# IKZF3 (Zinc finger protein Aiolos) in Homo sapiens [Q9UKT9]

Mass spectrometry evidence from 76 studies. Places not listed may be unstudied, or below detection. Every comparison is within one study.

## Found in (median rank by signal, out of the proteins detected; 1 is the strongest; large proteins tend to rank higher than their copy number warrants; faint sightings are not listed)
• HMy2.C1R cells [no. 780 of 7700 (1 study)]
• chronic lymphocytic leukemia cells [no. 660 of 3800 (3 studies, 650 to 990)]
• B cells [no. 740 of 4400 (2 studies, 590 to 880)]
• naive B cells [no. 840 of 3300 (2 studies, 820 to 860)]
• SeAx cells [no. 890 of 3500 (1 study)]
• SEM cells [no. 1400 of 8100 (1 study)]
• thymus [no. 860 of 3100 (1 study)]
• RPMI-8226 cells [no. 1300 of 6200 (2 studies, 1000 to 1600)]
• induced regulatory T cells [no. 1000 of 3500 (1 study)]
• Burkitt lymphoma tumor [no. 1200 of 4900 (1 study)]
• LP-1 cells [no. 1700 of 8100 (1 study)]
• tonsil [no. 1400 of 5000 (1 study)]
• JeKo-1 cells [no. 1500 of 5500 (1 study)]
• CD8+ CAR-T cells [no. 1600 of 6400 (1 study)]
• activated CD4+ T cells [no. 1200 of 3400 (1 study)]
• lymphoblastoid cells [no. 1400 of 3600 (2 studies, 1300 to 1600)]
• OPM-2 cells [no. 2200 of 8100 (1 study)]
• RC-K8 cells [no. 2200 of 7800 (1 study)]
• T cells [no. 1700 of 4700 (2 studies, 880 to 2500)]
• MM.1S cells [no. 1900 of 5400 (7 studies, 1100 to 3100)]
• spleen [no. 1500 of 3200 (1 study)]
• peripheral blood mononuclear cells [no. 2100 of 6100 (4 studies, 530 to 3200)]
• JJN-3 cells [no. 2500 of 8400 (1 study)]
• KMS-34 cells [no. 1900 of 4700 (1 study)]
• AMO-1 cells [no. 1800 of 3900 (2 studies, 1800 to 1900)]
• C1R cells [no. 1400 of 2200 (1 study)]
• Ramos cells [no. 2000 of 4500 (5 studies, 1300 to 2800)]
• CD4+CCR6+ T cells [no. 2200 of 5000 (1 study)]
• CD3+ T cells [no. 1700 of 3100 (1 study)]
• OCI-Ly1 cells [no. 2800 of 7900 (1 study)]
• HPB-ALL cells [no. 1800 of 3200 (1 study)]
• SD-1 cells [no. 2400 of 5700 (1 study)]
• naive T cells [no. 2400 of 5400 (1 study)]
• CD4+ T cells [no. 2900 of 7700 (3 studies, 1100 to 3600)]
• MOLM-13 cells [no. 2100 of 3800 (1 study)]
• NCI-H929 cells [no. 3200 of 8500 (1 study)]
• CD8+ T cells [no. 1800 of 2600 (1 study)]
• memory T cells [no. 2600 of 5500 (1 study)]
• Calu-3 cells [no. 3100 of 7400 (1 study)]
• bone marrow plasma cells [no. 2700 of 4900 (2 studies, 2600 to 2700)]
• Calu-3 cells (Homo sapiens with Severe acute respiratory syndrome coronavirus 2) [no. 3400 of 7400 (1 study)]
• T2 cells [no. 2800 of 4700 (1 study)]
• CD4+ CAR-T cells [no. 2900 of 5100 (1 study)]
• Caco-2 cells [no. 3800 of 7400 (1 study)]
• Caco-2 cells (Homo sapiens with Severe acute respiratory syndrome coronavirus 2) [no. 3800 of 7400 (1 study)]
• pericytes (Homo sapiens with Severe acute respiratory syndrome coronavirus 2) [no. 4400 of 6500 (1 study)]
• cultured cancer cells [no. 5000 of 8300 (1 study)]
• Jurkat cells [no. 5100 of 8300 (2 studies, 4300 to 6000)]
• pericytes (Homo sapiens with Human immunodeficiency virus 1 with Severe acute respiratory syndrome coronavirus 2) [no. 4600 of 6500 (1 study)]

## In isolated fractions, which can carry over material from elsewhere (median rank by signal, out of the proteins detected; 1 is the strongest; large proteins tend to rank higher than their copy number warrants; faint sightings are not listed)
• SU-DHL-5 cells, chromatin [no. 270 of 3400 (1 study)]
• ARH-77 cells, cell surface [no. 560 of 2500 (1 study)]
• AMO-1 cells, cell surface [no. 600 of 2600 (1 study)]
• EBV B lymphoblastoid cells, cell surface [no. 710 of 2700 (1 study)]
• RPMI 8226 cells, cell surface [no. 850 of 3400 (1 study)]

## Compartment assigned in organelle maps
• nucleus [NCI-H1975 cells]

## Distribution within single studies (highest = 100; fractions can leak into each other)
• haematopoietic and lymphoid cancer cell lines 100, thyroid cancer cells 9, stomach cancer cell lines 9, pancreas cancer cell lines 8, down to pleura cancer cell lines 3
• EBV B lymphoblastoid cells cell surface 100, KOPN-8 cells cell surface 58, RS4;11 cells cell surface 28, BEL-1 cells cell surface 20
• SD-1 cells 100, SET-2 cells 23, HEL92.1.7 cells 15
• COG-LL-356h cells 100, MN-60 cells 92, 380 cells 86, CCRF-SB cells 65, down to COG-LL-394h cells 5

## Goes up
• alpha variant SARS-CoV-2 (7 days) vs not infected [human Calu-3 lung adenocarcinoma cells]: 1.5-fold (n=3)
• activation for 6 h vs unstimulated [human Jurkat T cells]: 2.8-fold (n=3)
• activation for 18 h vs unstimulated [human Jurkat T cells]: 2.6-fold (n=3)

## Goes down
• EBV infection (4 days) vs uninfected [primary B cells isolated from human peripheral blood and cultured]: 1.5-fold (n=3)
• EBV infection (7 days) vs uninfected [primary B cells isolated from human peripheral blood and cultured]: 1.6-fold (n=3)
• EBV infection (14 days) vs uninfected [primary B cells isolated from human peripheral blood and cultured]: 1.8-fold (n=3)
• EBV infection (28 days) vs uninfected [primary B cells isolated from human peripheral blood and cultured]: 1.6-fold (n=3)
• erdafitinib-resistant vs parental [human JMSU1 bladder cancer cells]: 2-fold (n=3)
• classical Hodgkin lymphoma cells vs germinal centre B cells [laser-microdissected cells from FFPE lymph node tissue of a patient with composite lymphoma]: 2.6-fold (n=4, technical repeats)
• classical Hodgkin lymphoma cells vs small lymphocytic lymphoma cells [laser-microdissected cells from FFPE lymph node tissue of a patient with composite lymphoma]: 2.7-fold (n=4, technical repeats)
• pomalidomide (24 h) vs DMSO [human MM.1S multiple myeloma cells]: 3.5-fold (n=2)
• YKL-06-102 (24 h) vs DMSO [human MM.1S multiple myeloma cells]: 3.4-fold (n=2)
• E14 (1 µM, 18 h) vs DMSO [human MM.1S multiple myeloma cells]: 45-fold (n=4)
• CTCF degradation by IAA (48 h) vs untreated [human SEM B-cell acute lymphoblastic leukemia cells carrying an auxin-inducible degron on CTCF]: 1.3-fold (n=3)
• chronic vs acute stimulation at day 8 [in vitro stimulated primary human T cells]: 3-fold (n=3)

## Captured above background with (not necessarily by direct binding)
• TCL1A antibody pull-down vs IgG isotype control [immunoprecipitates from human chronic lymphocytic leukemia cells vs immunoprecipitates from human B-cell lysates]: 2.8-fold (n=3)
• C/EBPα p30-BirA vs BirA alone [neutravidin pull-downs of biotinylated proteins from human NB4 cells expressing BirA ligase]: quantified only in p30-BirA (n=4)

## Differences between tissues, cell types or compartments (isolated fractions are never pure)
• MAIT cells vs non-MAIT CD8+ T cells [FACS-sorted T cell populations from peripheral blood of healthy adult volunteers]: 2.4-fold lower (n=3)
• nucleus vs cytosol, resting cells [Homo sapiens CD4+ T cells]: 7.2-fold higher (n=3)
• CD8+ T cells vs B cells [Homo sapiens]: 3.5-fold lower (n=4)
• RS4;11 B-ALL cells vs EBV B lymphoblastoid cells [Homo sapiens cell surface]: 3.7-fold lower (n=3)

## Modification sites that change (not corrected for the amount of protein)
• S269 phosphorylation (Q9UKT9): 30 min anti-IgM stimulation vs unstimulated, both with DMSO solvent [human BL-2 Burkitt lymphoma cells]: 1.6-fold higher (n=2)
• S378 phosphorylation (Q9UKT9): hypoxia and glucose deprivation vs normoxia and glucose-replete [human 5637 bladder cancer cells]: quantified only in 5637 normoxia (n=3)
• T141 phosphorylation (Q9UKT9): 30 min anti-IgM stimulation vs unstimulated, both with DMSO solvent [human BL-2 Burkitt lymphoma cells]: 3.3-fold lower (n=2)
• Y29 phosphorylation (Q9UKT9): 30 min anti-IgM stimulation vs unstimulated, both with DMSO solvent [human BL-2 Burkitt lymphoma cells]: 1.6-fold higher (n=2)
• Y93 phosphotyrosine (Q9UKT9): pirtobrutinib vs DMSO in wild-type BTK cells [human TMD8 lymphoma cells expressing BTK]: 1.5-fold higher (n=2)
• Y93 phosphotyrosine (Q9UKT9): pirtobrutinib vs DMSO in BTK L528W cells [human TMD8 lymphoma cells expressing BTK]: 1.4-fold higher (n=3)
• Y96 phosphorylation (Q9UKT9): 30 min anti-IgM stimulation vs unstimulated, both with DMSO solvent [human BL-2 Burkitt lymphoma cells]: 2.6-fold higher (n=2)
• Y96 tyrosine phosphorylation (Q9UKT9): CSK inhibitor (120 min) vs DMSO [human DOHH2 B-cell lymphoma cells]: 1.7-fold lower (n=3)
• Y96 tyrosine phosphorylation (Q9UKT9): 3-IB-PP1 (15 min) vs DMSO [human TMD8 B-cell lymphoma cells expressing analog-sensitive CSK-T266G]: 1.6-fold lower (n=2)
• Y96 tyrosine phosphorylation (Q9UKT9): CSK inhibitor (15 min) vs DMSO [human TMD8 B-cell lymphoma cells]: 1.7-fold lower (n=3)
• Y96 tyrosine phosphorylation (Q9UKT9): CSK inhibitor (120 min) vs DMSO [human TMD8 B-cell lymphoma cells]: 1.7-fold lower (n=3)